**CRTAC1 Cartilage acidic protein 1, Homo sapiens**

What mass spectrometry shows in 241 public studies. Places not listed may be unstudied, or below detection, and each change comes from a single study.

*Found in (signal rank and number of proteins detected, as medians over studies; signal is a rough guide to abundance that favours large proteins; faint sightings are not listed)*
aqueous humor | rank 80 of 740 (6 studies, 66 to 110)
inner annulus fibrosus | rank 100 of 970 (1 study)
NP/inner annulus fibrosus | rank 110 of 990 (1 study)
articular cartilage | rank 240 of 3800 (2 studies, 80 to 400)
nucleus pulposus | rank 120 of 830 (1 study)
outer annulus fibrosus | rank 180 of 1500 (1 study)
synovial membrane | rank 380 of 7000 (1 study)
cerebrospinal fluid | rank 130 of 720 (32 studies, middle half 99 to 160)
synovial fluid | rank 87 of 310 (3 studies, 85 to 130)
seminal plasma | rank 67 of 140 (1 study)
vitreous humor | rank 140 of 600 (4 studies, 89 to 210)
semen | rank 220 of 1300 (2 studies, 97 to 330)
sonicate fluid | rank 280 of 1900 (2 studies, 230 to 330)
carotid atherosclerotic plaque | rank 510 of 4400 (1 study)
intervertebral disc | rank 330 of 1400 (1 study)
cartilage chondrocytes | rank 520 of 3100 (1 study)
lens capsule | rank 260 of 700 (2 studies, 250 to 270)
bronchoalveolar lavage fluid | rank 440 of 1900 (4 studies, 270 to 620)
blood plasma | rank 260 of 510 (25 studies, middle half 230 to 280)
aortic valve | rank 710 of 3800 (1 study)
drain fluid | rank 460 of 1500 (1 study)
blood serum | rank 260 of 440 (11 studies, middle half 230 to 260)
surgical drain fluid | rank 570 of 1700 (1 study)
follicular fluid | rank 430 of 980 (1 study)
mitral valve | rank 630 of 1900 (2 studies, 320 to 940)
articular chondrocytes | rank 1400 of 7200 (1 study)
prefrontal cortex | rank 1600 of 8500 (1 study)
perirhinal cortex | rank 1400 of 4900 (1 study)
hippocampal graft (Homo sapiens with Mus musculus) | rank 1700 of 7600 (1 study)
meninges | rank 1100 of 3100 (1 study)
white matter | rank 1400 of 4700 (2 studies, 1100 to 1700)
substantia nigra | rank 1500 of 5000 (2 studies, 1300 to 1600)
entorhinal cortex | rank 1400 of 4800 (1 study)
breast | rank 1800 of 7300 (1 study)
brainstem | rank 1400 of 4000 (1 study)
iPSC-derived neural cells | rank 2000 of 8300 (1 study)
premotor cortex | rank 1400 of 3700 (1 study)
urine | rank 1000 of 2000 (5 studies, 480 to 1300)
olfactory bulb | rank 1300 of 3300 (1 study)
iPSC-derived cortical neurons | rank 1600 of 4600 (1 study)
motor cortex | rank 1300 of 3000 (1 study)
sperm | rank 1500 of 4000 (5 studies, 1000 to 2700)
cerebral cortex | rank 1800 of 5500 (5 studies, 1300 to 2000)
amniotic fluid | rank 1000 of 1700 (2 studies, 980 to 1100)
mural thrombus | rank 1100 of 1700 (1 study)
temporal artery | rank 1700 of 4200 (1 study)
trigeminal ganglion | rank 1300 of 2300 (1 study)
Merkel cell carcinoma xenograft tumor (Homo sapiens with Mus musculus) | rank 2800 of 11000 (1 study)
occipital cortex | rank 1700 of 3800 (1 study)
anterior lens capsule | rank 2000 of 5500 (1 study)
CA1 region of hippocampus | rank 2100 of 5300 (1 study)
iPSC-derived neurons | rank 2600 of 7500 (2 studies, 940 to 4300)
frontal cortex | rank 2000 of 3900 (4 studies, 1500 to 2500)
temporal cortex | rank 2200 of 4800 (2 studies, 2000 to 2400)
hippocampus | rank 2100 of 4200 (3 studies, 1900 to 2200)
pancreatic neuroendocrine neoplasm | rank 2700 of 7000 (1 study)
tear fluid | rank 1900 of 3000 (3 studies, 940 to 2100)
occipital artery | rank 2200 of 4200 (1 study)
cortical organoids | rank 2400 of 4900 (1 study)
cerebellum | rank 2100 of 3500 (2 studies, 2100 to 2200)
sensorimotor cortex | rank 2100 of 3200 (1 study)
brain | rank 2500 of 4500 (4 studies, 950 to 2800)
high-grade glioma | rank 2500 of 4600 (1 study)
kidney tubulointerstitium | rank 3200 of 6800 (1 study)
subcutaneous adipose tissue | rank 2700 of 4800 (2 studies, 2500 to 2900)
craniopharyngioma | rank 2900 of 5300 (1 study)
temporal lobe | rank 2400 of 3800 (1 study)
melanoma | rank 3100 of 6100 (2 studies, 3000 to 3300)
skin | rank 2900 of 4700 (2 studies)
lung | rank 4000 of 8800 (3 studies, 3100 to 4800)
thoracic aorta | rank 3500 of 6800 (1 study)
medulloblastoma | rank 3800 of 7700 (2 studies, 3500 to 4100)
iPSC-derived dopaminergic neurons | rank 4300 of 8800 (1 study)
medulloblastoma tumor | rank 4200 of 8300 (1 study)
kidney tubules | rank 3300 of 5000 (1 study)
adrenal gland | rank 3900 of 6900 (2 studies, 3800 to 4100)
liver metastasis | rank 4100 of 7000 (1 study)
pancreatic stroma | rank 3600 of 5300 (1 study)
right atrium | rank 3600 of 5300 (1 study)
skin tumor | rank 4300 of 6500 (1 study)
pancreatic tumor | rank 4900 of 8200 (2 studies)
KCNR cells | rank 5100 of 8700 (1 study)
midbrain organoids | rank 4400 of 6300 (1 study)
kidney | rank 4400 of 6400 (1 study)
COR-L24 cells | rank 5100 of 8500 (1 study)
NB1 cells | rank 5200 of 8300 (2 studies, 3600 to 6700)
MAST109 cells | rank 5600 of 8700 (1 study)
head and neck squamous cell carcinoma tumor | rank 5800 of 9200 (1 study)
ovarian tumor | rank 6100 of 8900 (1 study)

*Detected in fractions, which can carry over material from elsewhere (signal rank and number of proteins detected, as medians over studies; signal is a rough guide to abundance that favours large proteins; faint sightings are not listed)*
synovial fluid, depleted of abundant proteins | rank 38 of 350 (1 study)
cerebrospinal fluid, extracellular vesicles | rank 130 of 1300 (1 study)
cerebrospinal fluid, bead-enriched fraction | rank 110 of 880 (1 study)
aqueous humor, depleted of abundant proteins | rank 89 of 530 (1 study)
articular cartilage explants, culture medium | rank 99 of 460 (1 study)
cerebrospinal fluid, depleted of abundant proteins | rank 130 of 750 (3 studies, 44 to 270)
Kelly cells, culture medium | rank 140 of 690 (1 study)
NB-19 cells, culture medium | rank 150 of 750 (1 study)
lung, insoluble fraction | rank 210 of 1400 (1 study)
bronchoalveolar lavage fluid, depleted of abundant proteins | rank 200 of 1200 (2 studies, 160 to 230)
blood serum, depleted of abundant proteins | rank 190 of 1100 (3 studies, 160 to 200)
lens, urea-insoluble fraction | rank 120 of 400 (1 study)
aortic valve, core matrisome extract | rank 160 of 740 (1 study)
blood plasma, depleted of abundant proteins | rank 220 of 1000 (13 studies, middle half 160 to 280)
blood plasma, extracellular vesicles | rank 300 of 1200 (2 studies, 210 to 400)
cerebral cortex, microvessels | rank 900 of 6100 (1 study)
brain microvessels, microvessels | rank 480 of 1600 (1 study)
iPSC-derived motor neurons, synaptosomes | rank 710 of 3300 (1 study)
white matter, extracellular vesicles | rank 850 of 3500 (1 study)
cerebral cortex, synaptoneurosomes | rank 1500 of 5400 (1 study)
angular gyrus, sarkosyl-insoluble fraction | rank 1800 of 7500 (1 study)

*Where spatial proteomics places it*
plasma membrane | iNeurons

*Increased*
albumin-depleted amniotic fluid from pregnant women; about 31-33 weeks vs about 26 weeks of gestation: 1.3× (n=7)
extracellular vesicles isolated from human amniotic fluid; term vs second trimester gestation: 4.4× (n=6)
aortic valve tissue from human patients; severe calcific aortic stenosis vs non-stenotic controls: 1.8× (n=9)
primary human brain astrocytes cultured from healthy cortical tissue; SARS-CoV-2 infection vs mock: 1.5× (n=3)
primary human brain astrocytes cultured from healthy cortical tissue; HIV-1 and SARS-CoV-2 co-infection vs mock: 1.6× (n=3)
serum from human adults depleted of abundant proteins; 4 months after COVID-19 vs acute phase: 3.5× (n=16)
10-week cortical organoids differentiated from human induced pluripotent stem cells vs human induced pluripotent stem cells (UCLiOO017-A-1 line); cortical organoids (BrainPhys medium) vs undifferentiated iPSCs: quantified only in BrainPhys organoid (n=3)
human neural stem cells differentiated in culture for 14 days vs human neural stem cells in culture; 14 days of differentiation (PBS) vs undifferentiated: quantified only in PBS (n=3)
human hiPSC-derived Ngn2-induced neurons vs human hiPSCs; Ngn2-induced neurons (18 days) vs hiPSCs: 29× (n=2)
H9 human embryonic stem cells differentiating into induced neurons by NGN2 induction; day 1 vs day 0 of neuronal differentiation: 1.8× (n=2)
H9 human embryonic stem cells differentiating into induced neurons by NGN2 induction; day 2 vs day 0 of neuronal differentiation: 2× (n=2)
H9 human embryonic stem cells differentiating into induced neurons by NGN2 induction; day 4 vs day 0 of neuronal differentiation: 1.8× (n=2)
H9 human embryonic stem cells differentiating into induced neurons by NGN2 induction; day 6 vs day 0 of neuronal differentiation: 4.5× (n=2); this study has 3 more such comparisons
human iPSC-derived cells carrying doxycycline-inducible NGN2, cultured feeder-free; day 14 of neuronal induction vs undifferentiated iPSCs: quantified only in Day 14 neurons (n=3)
human KOLF2.1J iPSCs differentiated into neurons in culture; day 10 of neuronal differentiation vs undifferentiated iPSCs: 1.9× (n=5)
human KOLF2.1J iPSCs differentiated into neurons in culture; day 14 of neuronal differentiation vs undifferentiated iPSCs: 5.9× (n=5)
human KOLF2.1J iPSCs differentiated into neurons in culture; day 21 of neuronal differentiation vs undifferentiated iPSCs: 16× (n=5)
human KOLF2.1J iPSCs differentiated into neurons in culture; day 28 of neuronal differentiation vs undifferentiated iPSCs: 19× (n=5)
human NB1 neuroblastoma cells; ALKAL2 with lorlatinib vs ALKAL2 alone, 24 h: 1.4× (n=2)
full-thickness skin biopsies from leg wounds of healthy older adults; 2 days after wounding vs 1 day after wounding: 2.6× (n=14)
full-thickness skin biopsies from leg wounds of healthy older adults; 7 days after wounding vs 1 day after wounding: 1.5× (n=14)
tissue-engineered human veins; reconditioning with whole blood vs decellularized: 2.9× (n=15)

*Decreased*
adrenal gland tissue from children; adrenocortical tumour vs normal adrenal tissue: 2.3× (n=32)
Top14 abundant-protein-depleted blood plasma from adult humans; COVID-19 pneumonia vs healthy donors: 3.3× (n=10)
blood plasma of adult humans depleted of 14 abundant proteins; dilated cardiomyopathy vs healthy controls: 2× (n=25)
blood plasma from adult human patients with a rare dermatological genetic disease vs blood plasma from adult human control patients; rare dermatological genetic disease patients vs control patients: 2.4× (n=5)
large extracellular vesicles isolated from blood plasma of healthy adults; 7 days storage vs immediate processing, citrate tube: quantified only in Citrate 0 d (n=3)
blood plasma from adult humans; pulmonary arterial hypertension vs healthy control: 1.6× (n=76)
blood plasma of adult humans; subacute spinal cord injury vs uninjured: 2.6× (n=15)
high-abundance-protein-depleted serum from adult humans; COVID-19 patients vs healthy controls: 1.7× (n=7)
serum of adults, discovery cohort; pancreatic ductal adenocarcinoma vs healthy control: 1.5× (n=60)
serum extracellular vesicles from healthy adult volunteers in a TB risk study; activated TB vs controls: 1.5× (n=16)
extracellular vesicles isolated from human serum; tuberculosis at diagnosis vs controls: 1.5× (n=16)
serum from human adults; ARDS vs healthy controls: 3.1× (n=5)
serum from human adults; ventilator-associated pneumonia vs healthy controls: 4.6× (n=4)
surgically resected breast tissue from patients with triple-negative breast cancer; triple-negative breast tumor vs matched adjacent non-tumor tissue: 2.8× (n=9)
brain microvessels isolated from post-mortem human cortex; development group (neonates and infants) vs children and adults: 12× (n=10)
cerebrospinal fluid from human donors; 1% blood spike-in vs no blood: 2.3× (n=4)
human iPSC-derived (KOLF2.1J) neurons differentiated for 21 days; H1N1 (MOI 5, 5 days) vs mock infection: 1.5× (n=3)
lung tissue of non-small cell lung cancer patients; lung tumor vs normal tumor-adjacent tissue: 2.1× (n=25)
insoluble ECM fraction of human lung tissue; idiopathic pulmonary fibrosis vs non-ILD control: 11× (n=5)
sonicate fluid from arthroplasty components removed at revision surgery from people; periprosthetic joint infection vs non-infectious arthroplasty failure: 8.5× (n=24)
vitreous humor of patients undergoing vitrectomy, depleted of abundant proteins; proliferative diabetic retinopathy vs idiopathic epiretinal membrane: 2.7× (n=4)
vitreous humor of patients undergoing vitrectomy, depleted of abundant proteins; proliferative diabetic retinopathy vs age-related macular degeneration: 3.5× (n=3)

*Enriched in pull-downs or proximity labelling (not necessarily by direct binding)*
anti-FLAG pull-downs from human Flp-In T-REx HEK293 cells inducibly expressing V5-FLAG-tagged GCase or empty vector; wild-type GCase pull-down vs empty vector control: 5.1× (n=2)
anti-FLAG pull-downs from human Flp-In T-REx HEK293 cells inducibly expressing V5-FLAG-tagged GCase or empty vector; E326K GCase pull-down vs empty vector control: 4.4× (n=2)

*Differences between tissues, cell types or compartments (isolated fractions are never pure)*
extracellular vesicles isolated by density gradient from postmortem brain tissue of individuals with Alzheimer's disease; density fraction 4 (endo-lysosomal-enriched EVs) vs fraction 1 (plasma membrane-enriched EVs): 1.6× lower (n=8)
cortical brain tissue of healthy adult humans; isolated cerebral vessels vs bulk cortical tissue: 1.8× lower (n=4)
laser-microdissected formalin-fixed paraffin-embedded lung sections from people with idiopathic pulmonary fibrosis; blood vessels vs alveoli: 9.7× higher (n=3)
Homo sapiens; synovial fluid vs blood plasma: 6.8× higher (n=9)
Homo sapiens; whole adipose tissue vs stromal vascular fraction: 2.4× higher (n=7)